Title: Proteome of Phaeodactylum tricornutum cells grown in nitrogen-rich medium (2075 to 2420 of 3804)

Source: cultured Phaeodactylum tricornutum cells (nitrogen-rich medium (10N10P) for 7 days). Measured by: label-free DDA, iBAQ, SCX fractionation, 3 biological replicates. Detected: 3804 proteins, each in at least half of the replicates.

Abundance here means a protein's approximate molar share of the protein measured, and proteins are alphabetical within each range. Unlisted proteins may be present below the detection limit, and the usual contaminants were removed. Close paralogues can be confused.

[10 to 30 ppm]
id	name
ADH_1	Alcohol dehydrogenase {ECO:0000313
AOX1	Acyl-coenzyme A oxidase {ECO:0000256
CATR2	Caltractin {ECO:0000313
CDKA1	Predicted protein {ECO:0000313
CPD3	Class II CPD photolyase {ECO:0000313
CSN3	COP9 SigNalosome subunit 3 {ECO:0000313
CUL1_1	CULlin protein 3 {ECO:0000313
CUL1_2	CULlin protein 4 {ECO:0000313
CUL1_3	CULlin protein 1 {ECO:0000313
DYN1	Predicted protein {ECO:0000313
FBPC4	Fructose-1,6-bisphosphatase {ECO:0000313
FRU2	Frustulin 2 {ECO:0000313
GPI_2	Glucose-6-phosphate isomerase {ECO:0000256
HCL1	Hydroxymethylglutaryl-coenzyme A lyase {ECO:0000313
HLIP2	High light induced protein 2 {ECO:0000313
HSP70G	Protein heat shock protein {ECO:0000313
HUFD2	Predicted protein {ECO:0000313
PGM_2	Phosphoglucomutase {ECO:0000313
Phatr3_draftJ1655.p1	Predicted protein {ECO:0000313
Phatr3_draftJ1686.p1	Predicted protein {ECO:0000313
Phatr3_draftJ1691.p1	Predicted protein {ECO:0000313
Phatr3_draftJ1764.p1	Predicted protein {ECO:0000313
Phatr3_draftJ310.p1	Predicted protein {ECO:0000313
Phatr3_draftJ509.p1	Predicted protein {ECO:0000313
Phatr3_draftJ590.p1	
Phatr3_draftJ598.p1	Predicted protein {ECO:0000313
Phatr3_EG00155.p1	
Phatr3_EG00157.p1	
Phatr3_EG00201.p1	
Phatr3_EG00215.p1	
Phatr3_EG00435.p1	
Phatr3_EG00448.p1	
Phatr3_EG00511.p1	
Phatr3_EG00599.p1	
Phatr3_EG00607.p1	
Phatr3_EG00850.p1	
Phatr3_EG01052.p1	
Phatr3_EG01208.p1	
Phatr3_EG01420.p1	
Phatr3_EG01481.p1	
Phatr3_EG01486.p1	
Phatr3_EG01496.p1	
Phatr3_EG01598.p1	
Phatr3_EG01670.p1	
Phatr3_EG01894.p1	Predicted protein {ECO:0000313
Phatr3_EG02035.p1	
Phatr3_EG02041.p1	
Phatr3_EG02064.p1	Predicted protein {ECO:0000313
Phatr3_EG02162.p1	
Phatr3_EG02177.p1	Predicted protein {ECO:0000313
Phatr3_EG02215.p1	Predicted protein {ECO:0000313
Phatr3_EG02216.p1	Predicted protein {ECO:0000313
Phatr3_EG02223.p1	Predicted protein {ECO:0000313
Phatr3_EG02248.p1	Predicted protein {ECO:0000313
Phatr3_EG02262.p1	Predicted protein {ECO:0000313
Phatr3_EG02272.p1	Predicted protein {ECO:0000313
Phatr3_EG02317.p1	
Phatr3_EG02372.p1	Predicted protein {ECO:0000313
Phatr3_EG02374.p1	alpha-1,2-Mannosidase {ECO:0000256
Phatr3_EG02390.p1	Predicted protein {ECO:0000313
Phatr3_EG02427.p1	Predicted protein {ECO:0000313
Phatr3_EG02435.p1	Predicted protein {ECO:0000313
Phatr3_EG02577.p1	
Phatr3_EG02588.p1	Predicted protein {ECO:0000313
Phatr3_EG02663.p1	Predicted protein {ECO:0000313
Phatr3_J10213.p1	Predicted protein {ECO:0000313
Phatr3_J10781.p1	Predicted protein {ECO:0000313
Phatr3_J11016.p1	Predicted protein {ECO:0000313
Phatr3_J11145.p1	
Phatr3_J11434.p1	Predicted protein {ECO:0000313
Phatr3_J11843.p1	Predicted protein {ECO:0000313
Phatr3_J11953.p1	Predicted protein {ECO:0000313
Phatr3_J12188.p1	GrpE protein homolog {ECO:0000256
Phatr3_J12238.p1	Predicted protein {ECO:0000313
Phatr3_J12241.p1	Predicted protein {ECO:0000313
Phatr3_J12309.p1	Predicted protein {ECO:0000313
Phatr3_J12416.p1	Predicted protein {ECO:0000313
Phatr3_J12544.p1	Predicted protein {ECO:0000313
Phatr3_J12595.p1	Methionine aminopeptidase {ECO:0000256
Phatr3_J12808.p1	Amine oxidase {ECO:0000256
Phatr3_J12877.p1	Predicted protein {ECO:0000313
Phatr3_J12984.p1	Predicted protein {ECO:0000313
Phatr3_J13034.p1	Iron carrier {ECO:0000313
Phatr3_J13076.p1	Predicted protein {ECO:0000313
Phatr3_J13167.p1	Predicted protein {ECO:0000313
Phatr3_J13602.p1	Predicted protein {ECO:0000313
Phatr3_J13700.p1	Predicted protein {ECO:0000313
Phatr3_J1372.p1	Predicted protein {ECO:0000313
Phatr3_J14125.p1	Monogalactosyldiacylglycerol synthase {ECO:0000313
Phatr3_J14255.p1	Predicted protein {ECO:0000313
Phatr3_J14327.p1	Predicted protein {ECO:0000313
Phatr3_J14412.p1	Predicted protein {ECO:0000313
Phatr3_J1484.p1	
Phatr3_J14867.p1	Predicted protein {ECO:0000313
Phatr3_J14988.p1	Predicted protein {ECO:0000313
Phatr3_J15019.p1	Predicted protein {ECO:0000313
Phatr3_J15063.p1	Predicted protein {ECO:0000313
Phatr3_J15081.p1	
Phatr3_J15323.p1	Predicted protein {ECO:0000313
Phatr3_J15399.p1	Predicted protein {ECO:0000313
Phatr3_J15595.p1	Predicted protein {ECO:0000313
Phatr3_J15641.p1	Predicted protein {ECO:0000313
Phatr3_J15749.p1	Predicted protein {ECO:0000313
Phatr3_J15968.p1	
Phatr3_J16032.p1	
Phatr3_J16147.p1	
Phatr3_J16295.p1	Predicted protein {ECO:0000313
Phatr3_J16537.p1	Predicted protein {ECO:0000313
Phatr3_J16603.p1	Predicted protein {ECO:0000313
Phatr3_J16633.p1	Predicted protein {ECO:0000313
Phatr3_J16803.p1	Predicted protein {ECO:0000313
Phatr3_J16963.p1	Glutaminyl-trna synthetase {ECO:0000313
Phatr3_J18008.p1	
Phatr3_J18064.p1	Predicted protein {ECO:0000313
Phatr3_J18067.p1	
Phatr3_J1859.p1	Predicted protein {ECO:0000313
Phatr3_J18808.p1	Predicted protein {ECO:0000313
Phatr3_J18927.p1	Predicted protein {ECO:0000313
Phatr3_J2037.p1	Predicted protein {ECO:0000313
Phatr3_J20833.p1	Predicted protein {ECO:0000313
Phatr3_J21290.p1	Predicted protein {ECO:0000313
Phatr3_J21350.p1	Succinyl-CoA:3-ketoacid-coenzyme A transferase {ECO:0000256
Phatr3_J21420.p1	Predicted protein {ECO:0000313
Phatr3_J22019.p1	Predicted protein {ECO:0000313
Phatr3_J22027.p1	Predicted protein {ECO:0000313
Phatr3_J22803.p1	
Phatr3_J23077.p1	Predicted protein {ECO:0000313
Phatr3_J23646.p1	Predicted protein {ECO:0000313
Phatr3_J23920.p1	Predicted protein {ECO:0000313
Phatr3_J24019.p1	
Phatr3_J25521.p1	Predicted protein {ECO:0000313
Phatr3_J26336.p1	Predicted protein {ECO:0000313
Phatr3_J27240.p1	
Phatr3_J27709.p1	Predicted protein {ECO:0000313
Phatr3_J27972.p1	Predicted protein {ECO:0000313
Phatr3_J29223.p1	Predicted protein {ECO:0000313
Phatr3_J29423.p1	
Phatr3_J29633.p1	
Phatr3_J3061.p1	Predicted protein {ECO:0000313
Phatr3_J31133.p1	Predicted protein {ECO:0000313
Phatr3_J31147.p1	
Phatr3_J31544.p1	Predicted protein {ECO:0000313
Phatr3_J31684.p1	Predicted protein {ECO:0000313
Phatr3_J31718.p1	Inosine-5-monophosphate dehydrogenase {ECO:0000256
Phatr3_J32202.p1	Lysine--tRNA ligase {ECO:0000256
Phatr3_J3267.p1	Predicted protein {ECO:0000313
Phatr3_J33014.p1	Predicted protein {ECO:0000313
Phatr3_J33087.p1	Predicted protein {ECO:0000313
Phatr3_J33535.p1	Predicted protein {ECO:0000313
Phatr3_J33622.p1	Predicted protein {ECO:0000313
Phatr3_J33757.p1	Predicted protein {ECO:0000313
Phatr3_J33767.p1	Predicted protein {ECO:0000313
Phatr3_J34280.p1	Predicted protein {ECO:0000313
Phatr3_J34775.p1	Predicted protein {ECO:0000313
Phatr3_J34949.p1	
Phatr3_J34965.p1	Predicted protein {ECO:0000313
Phatr3_J35065.p1	
Phatr3_J35378.p1	Predicted protein {ECO:0000313
Phatr3_J35556.p1	Predicted protein {ECO:0000313
Phatr3_J35566.p1	Predicted protein {ECO:0000313
Phatr3_J35623.p1	Predicted protein {ECO:0000313
Phatr3_J36081.p1	Predicted protein {ECO:0000313
Phatr3_J36211.p1	Predicted protein {ECO:0000313
Phatr3_J36476.p1	Predicted protein {ECO:0000313
Phatr3_J36932.p1	
Phatr3_J37443.p1	Predicted protein {ECO:0000313
Phatr3_J37608.p1	Predicted protein {ECO:0000313
Phatr3_J37723.p1	Predicted protein {ECO:0000313
Phatr3_J38149.p1	Predicted protein {ECO:0000313
Phatr3_J38165.p1	Predicted protein {ECO:0000313
Phatr3_J38433.p1	Predicted protein {ECO:0000313
Phatr3_J39015.p1	Predicted protein {ECO:0000313
Phatr3_J39048.p1	Predicted protein {ECO:0000313
Phatr3_J39714.p1	Predicted protein {ECO:0000313
Phatr3_J40154.p1	Ubiquitin carboxyl-terminal hydrolase {ECO:0000256
Phatr3_J40282.p1	Predicted protein {ECO:0000313
Phatr3_J4074.p1	
Phatr3_J40988.p1	Enyol-coa hydratase {ECO:0000313
Phatr3_J41071.p1	Predicted protein {ECO:0000313
Phatr3_J41857.p1	Predicted protein {ECO:0000313
Phatr3_J41875.p1	
Phatr3_J42364.p1	Predicted protein {ECO:0000313
Phatr3_J42481.p1	Predicted protein {ECO:0000313
Phatr3_J42496.p1	Predicted protein {ECO:0000313
Phatr3_J42501.p1	Predicted protein {ECO:0000313
Phatr3_J42619.p1	Predicted protein {ECO:0000313
Phatr3_J42650.p1	Predicted protein {ECO:0000313
Phatr3_J42689.p1	Predicted protein {ECO:0000313
Phatr3_J42690.p1	Predicted protein {ECO:0000313
Phatr3_J42776.p1	Predicted protein {ECO:0000313
Phatr3_J42838.p1	Predicted protein {ECO:0000313
Phatr3_J42872.p1	Predicted protein {ECO:0000313
Phatr3_J42874.p1	Predicted protein {ECO:0000313
Phatr3_J43008.p1	Predicted protein {ECO:0000313
Phatr3_J43097.p1	Predicted protein {ECO:0000313
Phatr3_J43133.p1	Predicted protein {ECO:0000313
Phatr3_J43208.p1	Predicted protein {ECO:0000313
Phatr3_J43225.p1	Predicted protein {ECO:0000313
Phatr3_J43280.p1	Predicted protein {ECO:0000313
Phatr3_J43363.p1	Predicted protein {ECO:0000313
Phatr3_J43467.p1	Predicted protein {ECO:0000313
Phatr3_J43532.p1	Predicted protein {ECO:0000313
Phatr3_J43598.p1	Predicted protein {ECO:0000313
Phatr3_J43709.p1	Predicted protein {ECO:0000313
Phatr3_J43760.p1	Predicted protein {ECO:0000313
Phatr3_J43891.p1	Predicted protein {ECO:0000313
Phatr3_J43919.p1	Predicted protein {ECO:0000313
Phatr3_J43983.p1	Predicted protein {ECO:0000313
Phatr3_J43990.p1	Predicted protein {ECO:0000313
Phatr3_J44086.p1	Predicted protein {ECO:0000313
Phatr3_J44212.p1	Predicted protein {ECO:0000313
Phatr3_J44249.p1	Predicted protein {ECO:0000313
Phatr3_J44297.p1	Predicted protein {ECO:0000313
Phatr3_J44302.p1	Predicted protein {ECO:0000313
Phatr3_J44370.p1	Predicted protein {ECO:0000313
Phatr3_J44420.p1	Predicted protein {ECO:0000313
Phatr3_J44485.p1	Predicted protein {ECO:0000313
Phatr3_J44652.p1	Predicted protein {ECO:0000313
Phatr3_J44715.p1	Predicted protein {ECO:0000313
Phatr3_J44782.p1	Predicted protein {ECO:0000313
Phatr3_J44816.p1	Predicted protein {ECO:0000313
Phatr3_J44959.p1	Predicted protein {ECO:0000313
Phatr3_J45009.p1	Predicted protein {ECO:0000313
Phatr3_J45029.p1	Predicted protein {ECO:0000313
Phatr3_J45205.p1	Predicted protein {ECO:0000313
Phatr3_J45215.p1	Predicted protein {ECO:0000313
Phatr3_J45247.p1	Predicted protein {ECO:0000313
Phatr3_J45373.p1	Predicted protein {ECO:0000313
Phatr3_J45557.p1	Predicted protein {ECO:0000313
Phatr3_J45650.p1	Predicted protein {ECO:0000313
Phatr3_J45728.p1	Predicted protein {ECO:0000313
Phatr3_J45764.p1	Predicted protein {ECO:0000313
Phatr3_J45790.p1	Predicted protein {ECO:0000313
Phatr3_J45848.p1	Predicted protein {ECO:0000313
Phatr3_J45919.p1	Predicted protein {ECO:0000313
Phatr3_J45953.p1	Predicted protein {ECO:0000313
Phatr3_J45958.p1	Predicted protein {ECO:0000313
Phatr3_J45960.p1	Carboxypeptidase {ECO:0000256
Phatr3_J45990.p1	Predicted protein {ECO:0000313
Phatr3_J46157.p1	Predicted protein {ECO:0000313
Phatr3_J46248.p1	Predicted protein {ECO:0000313
Phatr3_J46277.p1	Predicted protein {ECO:0000313
Phatr3_J46282.p1	Predicted protein {ECO:0000313
Phatr3_J46291.p1	Predicted protein {ECO:0000313
Phatr3_J46356.p1	
Phatr3_J46400.p1	Predicted protein {ECO:0000313
Phatr3_J46429.p1	Predicted protein {ECO:0000313
Phatr3_J46440.p1	Predicted protein {ECO:0000313
Phatr3_J46468.p1	
Phatr3_J46516.p1	Predicted protein {ECO:0000313
Phatr3_J46531.p1	Predicted protein {ECO:0000313
Phatr3_J46539.p1	Predicted protein {ECO:0000313
Phatr3_J46625.p1	Predicted protein {ECO:0000313
Phatr3_J46645.p1	Predicted protein {ECO:0000313
Phatr3_J46698.p1	Predicted protein {ECO:0000313
Phatr3_J46728.p1	Predicted protein {ECO:0000313
Phatr3_J46808.p1	Predicted protein {ECO:0000313
Phatr3_J46903.p1	Predicted protein {ECO:0000313
Phatr3_J46917.p1	Predicted protein {ECO:0000313
Phatr3_J46990.p1	Predicted protein {ECO:0000313
Phatr3_J47145.p1	
Phatr3_J47182.p1	Predicted protein {ECO:0000313
Phatr3_J47184.p1	Predicted protein {ECO:0000313
Phatr3_J47215.p1	Predicted protein {ECO:0000313
Phatr3_J47389.p1	Predicted protein {ECO:0000313
Phatr3_J47393.p1	Predicted protein {ECO:0000313
Phatr3_J47420.p1	
Phatr3_J47510.p1	Predicted protein {ECO:0000313
Phatr3_J47550.p1	Predicted protein {ECO:0000313
Phatr3_J47656.p1	
Phatr3_J47737.p1	Predicted protein {ECO:0000313
Phatr3_J47797.p1	Predicted protein {ECO:0000313
Phatr3_J47947.p1	G-protein beta-subunit {ECO:0000313
Phatr3_J47950.p1	Predicted protein {ECO:0000313
Phatr3_J47992.p1	Predicted protein {ECO:0000313
Phatr3_J48010.p1	Predicted protein {ECO:0000313
Phatr3_J48048.p1	Predicted protein {ECO:0000313
Phatr3_J48084.p1	Predicted protein {ECO:0000313
Phatr3_J48305.p1	Predicted protein {ECO:0000313
Phatr3_J48383.p1	Predicted protein {ECO:0000313
Phatr3_J48420.p1	Predicted protein {ECO:0000313
Phatr3_J48567.p1	Predicted protein {ECO:0000313
Phatr3_J48572.p1	Predicted protein {ECO:0000313
Phatr3_J48625.p1	Predicted protein {ECO:0000313
Phatr3_J48778.p1	Predicted protein {ECO:0000313
Phatr3_J48795.p1	Predicted protein {ECO:0000313
Phatr3_J48850.p1	Predicted protein {ECO:0000313
Phatr3_J48895.p1	Predicted protein {ECO:0000313
Phatr3_J48917.p1	Predicted protein {ECO:0000313
Phatr3_J48967.p1	Predicted protein {ECO:0000313
Phatr3_J49186.p1	Predicted protein {ECO:0000313
Phatr3_J49231.p1	Predicted protein {ECO:0000313
Phatr3_J49243.p1	Predicted protein {ECO:0000313
Phatr3_J49279.p1	Predicted protein {ECO:0000313
Phatr3_J49389.p1	Predicted protein {ECO:0000313
Phatr3_J49425.p1	Predicted protein {ECO:0000313
Phatr3_J49562.p1	Predicted protein {ECO:0000313
Phatr3_J49668.p1	Predicted protein {ECO:0000313
Phatr3_J49686.p1	Predicted protein {ECO:0000313
Phatr3_J49800.p1	Histone deacetylase {ECO:0000256
Phatr3_J49807.p1	Predicted protein {ECO:0000313
Phatr3_J49855.p1	Predicted protein {ECO:0000313
Phatr3_J49951.p1	Predicted protein {ECO:0000313
Phatr3_J49987.p1	Predicted protein {ECO:0000313
Phatr3_J50026.p1	Predicted protein {ECO:0000313
Phatr3_J50076.p1	Predicted protein {ECO:0000313
Phatr3_J50116.p1	Predicted protein {ECO:0000313
Phatr3_J50127.p1	Predicted protein {ECO:0000313
Phatr3_J50263.p1	Predicted protein {ECO:0000313
Phatr3_J50316.p1	Predicted protein {ECO:0000313
Phatr3_J50511.p1	Predicted protein {ECO:0000313
Phatr3_J50546.p1	Predicted protein {ECO:0000313
Phatr3_J50588.p1	Predicted protein {ECO:0000313
Phatr3_J51100.p1	Predicted protein {ECO:0000313
Phatr3_J51604.p1	Predicted protein {ECO:0000313
Phatr3_J52058.p1	Myosin B {ECO:0000313
Phatr3_J52619.p1	Purine permease {ECO:0000313
Phatr3_J54092.p1	Chromatin remodeling-related protein {ECO:0000313
Phatr3_J54703.p1	Udp-n-acetylglucosamine pyrophosphorylase {ECO:0000313
Phatr3_J54787.p1	UDP-glucose:glycoprotein glucosyltransferase {ECO:0000313
Phatr3_J54952.p1	Predicted protein {ECO:0000313
Phatr3_J54956.p1	Putative uncharacterized protein {ECO:0000313
Phatr3_J5762.p1	Predicted protein {ECO:0000313
Phatr3_J5780.p1	Predicted protein {ECO:0000313
Phatr3_J8141.p1	Predicted protein {ECO:0000313
Phatr3_J8154.p1	Peptidyl-prolyl cis-trans isomerase {ECO:0000256
Phatr3_J8821.p1	Predicted protein {ECO:0000313
Phatr3_J8890.p1	Predicted protein {ECO:0000313
Phatr3_J9161.p1	Predicted protein {ECO:0000313
Phatr3_J9246.p1	Predicted protein {ECO:0000313
Phatr3_J9576.p1	Predicted protein {ECO:0000313
Phatr3_J9619.p1	
Phatr3_J9654.p1	Histidinol dehydrogenase {ECO:0000256
Phatr3_J9912.p1	Predicted protein {ECO:0000313
psb28	Photosystem II reaction center Psb28 protein
PT-KIF5	Kinesin family-like protein {ECO:0000313
PTSLC4-6	Predicted protein {ECO:0000313
RBR	Predicted protein {ECO:0000313
RPA2	Predicted protein {ECO:0000313
RPN10	Regulatory proteasome non-atpase subunit 10 {ECO:0000313
rpoB	DNA-directed RNA polymerase subunit beta
rpoC1	DNA-directed RNA polymerase subunit beta'
rpoC2	DNA-directed RNA polymerase subunit beta''
TRX-H2	Thioredoxin h {ECO:0000313
YP_005090336.1	rps8 gene product (mitochondrion)
YP_005090342.1	rps7 gene product (mitochondrion)